PF3D7_0604500 GYF domain-containing protein in Plasmodium falciparum

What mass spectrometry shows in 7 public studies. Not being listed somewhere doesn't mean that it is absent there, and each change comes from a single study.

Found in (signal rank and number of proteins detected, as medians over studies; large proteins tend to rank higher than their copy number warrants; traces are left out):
* cultured cells: #220 of 3800 (2 studies, 90 to 350)
* gametocytes: #640 of 4300 (1 study)
* asexual blood stage (Plasmodium falciparum with Homo sapiens): #840 of 5900 (1 study)
* cultured cells (Plasmodium falciparum with Homo sapiens): #690 of 2500 (1 study)

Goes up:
* Plasmodium falciparum parasites in cultured human red blood cells, whole cell lysate | GID1 knockout vs wild type | 1.6x (n=5)
* Plasmodium falciparum parasites in cultured human red blood cells, whole cell lysate | GID2 knockout vs wild type | 1.7x (n=5)

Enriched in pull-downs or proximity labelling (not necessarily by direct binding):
* GFP-trap pull-downs from nuclear extract of mixed-stage asexual Plasmodium falciparum 3D7 parasites | PF3D7_1225200-GFP pull-down vs control beads | 2.8x (n=4)
* streptavidin pull-downs from Plasmodium falciparum PfPhIL1-BirA-GFP blood-stage parasites vs streptavidin pull-downs from Plasmodium falciparum 3D7 blood-stage parasites | PhIL1-BirA-GFP with biotin vs wild-type 3D7 with biotin | 2.6x (n=2)
* streptavidin pull-downs from Plasmodium falciparum 3D7-iGP stage III gametocytes grown in human erythrocytes | SPM3-BirA*-GFP pull-down vs parental control pull-down | 4.4x (n=3)